## Caprolactam

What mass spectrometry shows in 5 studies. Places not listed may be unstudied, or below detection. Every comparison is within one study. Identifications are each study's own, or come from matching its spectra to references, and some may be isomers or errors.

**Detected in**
* blood plasma (Bos taurus) [1 study]
* fruit (Eriobotrya japonica) [1 study]
* urine (Homo sapiens) [1 study]
* clear cell renal cell carcinoma (Homo sapiens) [1 study]
* kidney (Homo sapiens) [1 study]
* blood serum (Mus musculus) [1 study]
* blood serum (Mus musculus with Pseudomonas aeruginosa) [1 study]